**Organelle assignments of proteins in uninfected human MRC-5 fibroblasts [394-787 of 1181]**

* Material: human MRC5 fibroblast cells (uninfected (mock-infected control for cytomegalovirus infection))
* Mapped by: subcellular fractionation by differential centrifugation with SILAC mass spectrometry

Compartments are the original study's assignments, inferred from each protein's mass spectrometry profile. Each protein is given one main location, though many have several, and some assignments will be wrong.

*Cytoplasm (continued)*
{"Gene": "TPM4", "Note": ""}
{"Gene": "TPT1", "Note": ""}
{"Gene": "TRAPPC3", "Note": "UniProt gives Golgi and endoplasmic reticulum"}
{"Gene": "TSG101", "Note": ""}
{"Gene": "TSN", "Note": ""}
{"Gene": "TUBA1C", "Note": ""}
{"Gene": "TUBB", "Note": ""}
{"Gene": "TUBB2A", "Note": ""}
{"Gene": "TUBB3", "Note": ""}
{"Gene": "TUBB4B", "Note": ""}
{"Gene": "TUBB6", "Note": ""}
{"Gene": "TWF1", "Note": ""}
{"Gene": "TXN", "Note": ""}
{"Gene": "TXNL1", "Note": ""}
{"Gene": "TXNRD1", "Note": ""}
{"Gene": "UBA1", "Note": ""}
{"Gene": "UBE2D3", "Note": "UniProt gives cell membrane and endosome membrane"}
{"Gene": "UBE2L3", "Note": ""}
{"Gene": "UBE2M", "Note": ""}
{"Gene": "UBE2N", "Note": ""}
{"Gene": "UBTD1", "Note": ""}
{"Gene": "UCHL1", "Note": ""}
{"Gene": "UCHL3", "Note": ""}
{"Gene": "UFM1", "Note": ""}
{"Gene": "UGDH", "Note": ""}
{"Gene": "UGP2", "Note": ""}
{"Gene": "USO1", "Note": ""}
{"Gene": "USP5", "Note": ""}
{"Gene": "VASP", "Note": ""}
{"Gene": "VAT1", "Note": ""}
{"Gene": "VBP1", "Note": ""}
{"Gene": "VCL", "Note": ""}
{"Gene": "VCP", "Note": ""}
{"Gene": "VIM", "Note": ""}
{"Gene": "VPS13C", "Note": "UniProt gives mitochondrion and lipid droplet"}
{"Gene": "VPS26A", "Note": ""}
{"Gene": "VPS29", "Note": ""}
{"Gene": "VPS35", "Note": ""}
{"Gene": "VWA5A", "Note": ""}
{"Gene": "WASF2", "Note": ""}
{"Gene": "WDR1", "Note": ""}
{"Gene": "XPO1", "Note": ""}
{"Gene": "YAP1", "Note": ""}
{"Gene": "YARS1", "Note": ""}
{"Gene": "YKT6", "Note": ""}
{"Gene": "YWHAB", "Note": ""}
{"Gene": "YWHAE", "Note": ""}
{"Gene": "YWHAG", "Note": ""}
{"Gene": "YWHAQ", "Note": ""}
{"Gene": "YWHAZ", "Note": ""}
{"Gene": "ZDHHC2", "Note": "UniProt gives postsynaptic density and postsynaptic recycling endosome membrane"}
{"Gene": "ZDHHC5", "Note": "UniProt gives cell membrane and synapse"}
{"Gene": "ZYX", "Note": ""}

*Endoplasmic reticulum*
{"Gene": "ABHD12", "Note": ""}
{"Gene": "ACSL3", "Note": ""}
{"Gene": "ACSL4", "Note": ""}
{"Gene": "ADAM10", "Note": "UniProt gives cell membrane and Golgi"}
{"Gene": "ADPGK", "Note": "UniProt gives secreted"}
{"Gene": "AGPAT1", "Note": ""}
{"Gene": "AGPAT3", "Note": ""}
{"Gene": "ALG1", "Note": ""}
{"Gene": "ALG2", "Note": ""}
{"Gene": "ALG5", "Note": ""}
{"Gene": "ANO10", "Note": "UniProt gives cell membrane"}
{"Gene": "APLP2", "Note": "UniProt gives cell membrane and nucleus"}
{"Gene": "APMAP", "Note": ""}
{"Gene": "APOL2", "Note": "UniProt gives cytoplasm"}
{"Gene": "ARL6IP5", "Note": ""}
{"Gene": "ASPH", "Note": ""}
{"Gene": "ATL3", "Note": ""}
{"Gene": "ATP13A1", "Note": ""}
{"Gene": "ATP2A2", "Note": ""}
{"Gene": "BAG2", "Note": ""}
{"Gene": "BCAP31", "Note": ""}
{"Gene": "C1R", "Note": "UniProt gives secreted and cell surface"}
{"Gene": "C1S", "Note": "UniProt gives secreted and cell surface"}
{"Gene": "C2CD2", "Note": ""}
{"Gene": "CALR", "Note": ""}
{"Gene": "CALU", "Note": ""}
{"Gene": "CANX", "Note": ""}
{"Gene": "CAVIN1", "Note": ""}
{"Gene": "CCDC47", "Note": ""}
{"Gene": "CDK5RAP3", "Note": ""}
{"Gene": "CERCAM", "Note": ""}
{"Gene": "CERS2", "Note": ""}
{"Gene": "CHID1", "Note": "UniProt gives secreted and lysosome"}
{"Gene": "CHPF2", "Note": "UniProt gives Golgi"}
{"Gene": "CISD2", "Note": ""}
{"Gene": "CKAP4", "Note": ""}
{"Gene": "CLPTM1", "Note": ""}
{"Gene": "CLPTM1L", "Note": ""}
{"Gene": "CNIH4", "Note": ""}
{"Gene": "CNPY2", "Note": ""}
{"Gene": "CNPY4", "Note": "UniProt gives secreted"}
{"Gene": "CNTNAP1", "Note": ""}
{"Gene": "COL12A1", "Note": "UniProt gives secreted and extracellular space"}
{"Gene": "COL18A1", "Note": "UniProt gives secreted and extracellular space"}
{"Gene": "COL1A1", "Note": "UniProt gives secreted and extracellular space"}
{"Gene": "COL3A1", "Note": "UniProt gives secreted and extracellular space"}
{"Gene": "COL4A1", "Note": "UniProt gives secreted and extracellular space"}
{"Gene": "COL5A1", "Note": "UniProt gives secreted and extracellular space"}
{"Gene": "COL5A2", "Note": "UniProt gives secreted and extracellular space"}
{"Gene": "COL6A1", "Note": "UniProt gives secreted and extracellular space"}
{"Gene": "COL6A2", "Note": "UniProt gives secreted and extracellular space"}
{"Gene": "COL6A3", "Note": "UniProt gives secreted and extracellular space"}
{"Gene": "COLGALT1", "Note": ""}
{"Gene": "COMT", "Note": "UniProt gives cytoplasm and cell membrane"}
{"Gene": "CRELD1", "Note": ""}
{"Gene": "CRELD2", "Note": ""}
{"Gene": "CRTAP", "Note": "UniProt gives secreted and extracellular space"}
{"Gene": "CST3", "Note": "UniProt gives secreted"}
{"Gene": "CTHRC1", "Note": "UniProt gives secreted and extracellular space"}
{"Gene": "CYB5A", "Note": ""}
{"Gene": "CYP20A1", "Note": ""}
{"Gene": "CYP51A1", "Note": ""}
{"Gene": "DAD1", "Note": ""}
{"Gene": "DDOST", "Note": ""}
{"Gene": "DDRGK1", "Note": ""}
{"Gene": "DEGS1", "Note": ""}
{"Gene": "DHCR24", "Note": ""}
{"Gene": "DHCR7", "Note": ""}
{"Gene": "DHRS7", "Note": ""}
{"Gene": "DNAJB11", "Note": ""}
{"Gene": "DNAJB12", "Note": ""}
{"Gene": "DNAJC10", "Note": ""}
{"Gene": "DNAJC3", "Note": ""}
{"Gene": "DPAGT1", "Note": ""}
{"Gene": "DPM1", "Note": ""}
{"Gene": "DPM3", "Note": ""}
{"Gene": "ECM1", "Note": "UniProt gives secreted and extracellular space"}
{"Gene": "EDEM3", "Note": ""}
{"Gene": "EI24", "Note": ""}
{"Gene": "EMC1", "Note": ""}
{"Gene": "EMC10", "Note": ""}
{"Gene": "EMC2", "Note": ""}
{"Gene": "EMC3", "Note": ""}
{"Gene": "EMC6", "Note": ""}
{"Gene": "EMC7", "Note": ""}
{"Gene": "EMC8", "Note": ""}
{"Gene": "EMD", "Note": "UniProt gives nucleus"}
{"Gene": "EMILIN1", "Note": "UniProt gives secreted and extracellular space"}
{"Gene": "ERAP1", "Note": ""}
{"Gene": "ERLEC1", "Note": ""}
{"Gene": "ERMP1", "Note": ""}
{"Gene": "ERO1A", "Note": ""}
{"Gene": "ESYT1", "Note": ""}
{"Gene": "ESYT2", "Note": ""}
{"Gene": "EXT2", "Note": ""}
{"Gene": "FADS2", "Note": ""}
{"Gene": "FAM20B", "Note": "UniProt gives Golgi"}
{"Gene": "FBN1", "Note": "UniProt gives secreted and extracellular space"}
{"Gene": "FBN2", "Note": "UniProt gives secreted and extracellular space"}
{"Gene": "FKBP10", "Note": ""}
{"Gene": "FKBP11", "Note": ""}
{"Gene": "FKBP2", "Note": ""}
{"Gene": "FKBP7", "Note": ""}
{"Gene": "FKBP9", "Note": ""}
{"Gene": "FN1", "Note": "UniProt gives secreted and extracellular space"}
{"Gene": "FNDC3A", "Note": "UniProt gives Golgi"}
{"Gene": "FNDC3B", "Note": ""}
{"Gene": "FUCA2", "Note": "UniProt gives secreted"}
{"Gene": "FXR1", "Note": "UniProt gives cytoplasm and cytoplasmic ribonucleoprotein granule"}
{"Gene": "GANAB", "Note": ""}
{"Gene": "GAS6", "Note": "UniProt gives secreted"}
{"Gene": "GDE1", "Note": "UniProt gives cell membrane and cytoplasmic vesicle membrane"}
{"Gene": "GGCX", "Note": ""}
{"Gene": "GPAA1", "Note": ""}
{"Gene": "GPX7", "Note": "UniProt gives secreted"}
{"Gene": "GPX8", "Note": ""}
{"Gene": "H6PD", "Note": ""}
{"Gene": "HACD3", "Note": ""}
{"Gene": "HIP1", "Note": "UniProt gives cytoplasm and nucleus"}
{"Gene": "HM13", "Note": ""}
{"Gene": "HMOX1", "Note": ""}
{"Gene": "HMOX2", "Note": ""}
{"Gene": "HSD17B12", "Note": ""}
{"Gene": "HSD17B2", "Note": ""}
{"Gene": "HSP90B1", "Note": ""}
{"Gene": "HSPA13", "Note": ""}
{"Gene": "HSPA5", "Note": ""}
{"Gene": "HSPA6", "Note": ""}
{"Gene": "HTATIP2", "Note": "UniProt gives cytoplasm"}
{"Gene": "HYOU1", "Note": ""}
{"Gene": "IL6ST", "Note": "UniProt gives cell membrane and secreted"}
{"Gene": "KDSR", "Note": ""}
{"Gene": "KTN1", "Note": ""}
{"Gene": "LAMA4", "Note": "UniProt gives secreted and extracellular space"}
{"Gene": "LAMB1", "Note": "UniProt gives secreted and extracellular space"}
{"Gene": "LAMB2", "Note": "UniProt gives secreted and extracellular space"}
{"Gene": "LAMC1", "Note": "UniProt gives secreted and extracellular space"}
{"Gene": "LCLAT1", "Note": ""}
{"Gene": "LEMD2", "Note": "UniProt gives nucleus and cytoplasm"}
{"Gene": "LMF2", "Note": ""}
{"Gene": "LOXL2", "Note": ""}
{"Gene": "LPCAT1", "Note": ""}
{"Gene": "LRPAP1", "Note": ""}
{"Gene": "LRRC59", "Note": ""}
{"Gene": "LSG1", "Note": ""}
{"Gene": "LSS", "Note": ""}
{"Gene": "LUC7L2", "Note": "UniProt gives nucleus and nucleoplasm"}
{"Gene": "MAGT1", "Note": ""}
{"Gene": "MANF", "Note": ""}
{"Gene": "MBLAC2", "Note": ""}
{"Gene": "MBOAT7", "Note": ""}
{"Gene": "MESD", "Note": ""}
{"Gene": "MEST", "Note": ""}
{"Gene": "MFSD10", "Note": "UniProt gives nucleus and cell membrane"}
{"Gene": "MGST1", "Note": ""}
{"Gene": "MIA2", "Note": ""}
{"Gene": "MIA3", "Note": ""}
{"Gene": "MINPP1", "Note": ""}
{"Gene": "MLEC", "Note": ""}
{"Gene": "MOGS", "Note": ""}
{"Gene": "MOV10", "Note": "UniProt gives cytoplasm and p-body"}
{"Gene": "MYH10", "Note": "UniProt gives cell projection and lamellipodium"}
{"Gene": "MYH14", "Note": ""}
{"Gene": "MYH9", "Note": "UniProt gives cytoplasm and cytoskeleton"}
{"Gene": "NAALADL2", "Note": ""}
{"Gene": "NAT14", "Note": ""}
{"Gene": "NCEH1", "Note": ""}
{"Gene": "NCL", "Note": "UniProt gives nucleus and nucleolus"}
{"Gene": "NCLN", "Note": ""}
{"Gene": "NCSTN", "Note": ""}
{"Gene": "NENF", "Note": ""}
{"Gene": "NEU1", "Note": "UniProt gives lysosome and cell membrane"}
{"Gene": "NSDHL", "Note": ""}
{"Gene": "ODR4", "Note": ""}
{"Gene": "OSBPL5", "Note": ""}
{"Gene": "OSBPL8", "Note": ""}
{"Gene": "OSTC", "Note": ""}
{"Gene": "P3H1", "Note": ""}
{"Gene": "P3H2", "Note": ""}
{"Gene": "P3H3", "Note": ""}
{"Gene": "P3H4", "Note": ""}
{"Gene": "P4HA1", "Note": ""}
{"Gene": "P4HA2", "Note": ""}
{"Gene": "P4HB", "Note": ""}
{"Gene": "PDIA3", "Note": ""}
{"Gene": "PDIA4", "Note": ""}
{"Gene": "PDIA5", "Note": ""}
{"Gene": "PDIA6", "Note": ""}
{"Gene": "PGRMC1", "Note": ""}
{"Gene": "PGRMC2", "Note": ""}
{"Gene": "PIGG", "Note": ""}
{"Gene": "PIGS", "Note": ""}
{"Gene": "PIGT", "Note": ""}
{"Gene": "PIGU", "Note": ""}
{"Gene": "PKD2", "Note": ""}
{"Gene": "PLOD1", "Note": ""}
{"Gene": "PLOD2", "Note": ""}
{"Gene": "PLOD3", "Note": ""}
{"Gene": "POFUT1", "Note": ""}
{"Gene": "POFUT2", "Note": ""}
{"Gene": "POGLUT1", "Note": ""}
{"Gene": "POGLUT3", "Note": ""}
{"Gene": "PON2", "Note": ""}
{"Gene": "POR", "Note": ""}
{"Gene": "PPIB", "Note": ""}
{"Gene": "PRDX4", "Note": ""}
{"Gene": "PREB", "Note": ""}
{"Gene": "PRKCSH", "Note": ""}
{"Gene": "PRKDC", "Note": "UniProt gives nucleus and nucleolus"}
{"Gene": "PTDSS1", "Note": ""}
{"Gene": "PTGS1", "Note": ""}
{"Gene": "PXDN", "Note": ""}
{"Gene": "RCN1", "Note": ""}
{"Gene": "RCN2", "Note": ""}
{"Gene": "RCN3", "Note": ""}
{"Gene": "RDH11", "Note": ""}
{"Gene": "RETSAT", "Note": ""}
{"Gene": "RHPN2", "Note": "UniProt gives cytoplasm and perinuclear region"}
{"Gene": "RPL10", "Note": "UniProt gives cytoplasm"}
{"Gene": "RPL10A", "Note": "UniProt gives cytoplasm"}
{"Gene": "RPL11", "Note": "UniProt gives nucleus and nucleolus"}
{"Gene": "RPL12", "Note": "UniProt gives cytoplasm"}
{"Gene": "RPL13", "Note": "UniProt gives cytoplasm"}
{"Gene": "RPL13A", "Note": "UniProt gives cytoplasm"}
{"Gene": "RPL14", "Note": "UniProt gives cytoplasm"}
{"Gene": "RPL15", "Note": "UniProt gives cytoplasm"}
{"Gene": "RPL17", "Note": "UniProt gives cytoplasm"}
{"Gene": "RPL18", "Note": ""}
{"Gene": "RPL18A", "Note": "UniProt gives cytoplasm"}
{"Gene": "RPL21", "Note": ""}
{"Gene": "RPL22", "Note": "UniProt gives cytoplasm"}
{"Gene": "RPL27", "Note": ""}
{"Gene": "RPL28", "Note": "UniProt gives cytoplasm"}
{"Gene": "RPL30", "Note": "UniProt gives cytoplasm"}
{"Gene": "RPL31", "Note": "UniProt gives cytoplasm"}
{"Gene": "RPL34", "Note": ""}
{"Gene": "RPL35A", "Note": "UniProt gives cytoplasm"}
{"Gene": "RPL36", "Note": "UniProt gives cytoplasm and cytosol"}
{"Gene": "RPL4", "Note": "UniProt gives cytoplasm"}
{"Gene": "RPL6", "Note": ""}
{"Gene": "RPL7", "Note": "UniProt gives cytoplasm"}
{"Gene": "RPL7A", "Note": "UniProt gives cytoplasm"}
{"Gene": "RPL8", "Note": "UniProt gives cytoplasm"}
{"Gene": "RPL9", "Note": "UniProt gives cytoplasm"}
{"Gene": "RPLP0", "Note": "UniProt gives nucleus and cytoplasm"}
{"Gene": "RPLP1", "Note": ""}
{"Gene": "RPLP2", "Note": ""}
{"Gene": "RPN1", "Note": ""}
{"Gene": "RPN2", "Note": ""}
{"Gene": "SACM1L", "Note": ""}
{"Gene": "SCD", "Note": ""}
{"Gene": "SDF2L1", "Note": ""}
{"Gene": "SEC11A", "Note": ""}
{"Gene": "SEC61A1", "Note": ""}
{"Gene": "SEC61B", "Note": ""}
{"Gene": "SEC62", "Note": ""}
{"Gene": "SEC63", "Note": ""}
{"Gene": "SEL1L", "Note": ""}
{"Gene": "SELENOF", "Note": ""}
{"Gene": "SELENOM", "Note": ""}
{"Gene": "SELENON", "Note": ""}
{"Gene": "SERPINH1", "Note": ""}
{"Gene": "SGPL1", "Note": ""}
{"Gene": "SIL1", "Note": ""}
{"Gene": "SLC39A7", "Note": ""}
{"Gene": "SMIM15", "Note": ""}
{"Gene": "SOAT1", "Note": ""}
{"Gene": "SPCS2", "Note": ""}
{"Gene": "SPCS3", "Note": ""}
{"Gene": "SPTAN1", "Note": "UniProt gives cytoplasm and cytoskeleton"}
{"Gene": "SPTBN1", "Note": "UniProt gives cytoplasm and cytoskeleton"}
{"Gene": "SRP14", "Note": "UniProt gives cytoplasm"}
{"Gene": "SRPRA", "Note": ""}
{"Gene": "SRPRB", "Note": ""}
{"Gene": "SSR1", "Note": ""}
{"Gene": "SSR3", "Note": ""}
{"Gene": "SSR4", "Note": ""}
{"Gene": "STIM1", "Note": ""}
{"Gene": "STT3B", "Note": ""}
{"Gene": "STX12", "Note": "UniProt gives endosome membrane and Golgi"}
{"Gene": "SUMF2", "Note": ""}
{"Gene": "SURF4", "Note": ""}
{"Gene": "SYVN1", "Note": ""}
{"Gene": "TAP1", "Note": ""}
{"Gene": "TAPBP", "Note": ""}
{"Gene": "TBL2", "Note": ""}
{"Gene": "TBXAS1", "Note": ""}
{"Gene": "TECR", "Note": ""}
{"Gene": "TMEM109", "Note": ""}
{"Gene": "TMEM205", "Note": ""}
{"Gene": "TMEM214", "Note": ""}
{"Gene": "TMEM33", "Note": ""}
{"Gene": "TMEM41A", "Note": ""}
{"Gene": "TMEM43", "Note": ""}
{"Gene": "TMEM97", "Note": ""}
{"Gene": "TMT1A", "Note": ""}
{"Gene": "TMTC3", "Note": ""}
{"Gene": "TMX1", "Note": ""}
{"Gene": "TMX2", "Note": ""}
{"Gene": "TMX3", "Note": ""}
{"Gene": "TNC", "Note": "UniProt gives secreted and extracellular space"}
{"Gene": "TOR4A", "Note": ""}
{"Gene": "TRAM1", "Note": ""}
{"Gene": "TRAM2", "Note": ""}
{"Gene": "TSPAN10", "Note": "UniProt gives cell membrane"}
{"Gene": "TWSG1", "Note": "UniProt gives secreted"}
{"Gene": "TXNDC12", "Note": ""}
{"Gene": "TXNDC5", "Note": ""}
{"Gene": "UFL1", "Note": ""}
{"Gene": "UFSP2", "Note": ""}
{"Gene": "UGGT1", "Note": ""}
{"Gene": "UGGT2", "Note": ""}
{"Gene": "VAPA", "Note": ""}
{"Gene": "VKORC1", "Note": ""}
{"Gene": "WDR87", "Note": ""}
{"Gene": "WFS1", "Note": ""}
{"Gene": "XRCC5", "Note": "UniProt gives nucleus and nucleolus"}
{"Gene": "XRCC6", "Note": "UniProt gives nucleus and chromosome"}

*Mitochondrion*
* AARS2
* ABAT
* ABCB7
* ABHD11
* ACAA2
* ACAD8
* ACAD9
* ACADM
* ACADSB
* ACOT13
* ACOT2
* ACOT9
* ACSF2
* AFG3L2
* AGK
* AIFM1
* AK2
* AK3
* ALDH18A1
* ALDH1L2
* ALDH2
* ALDH4A1
* ALDH6A1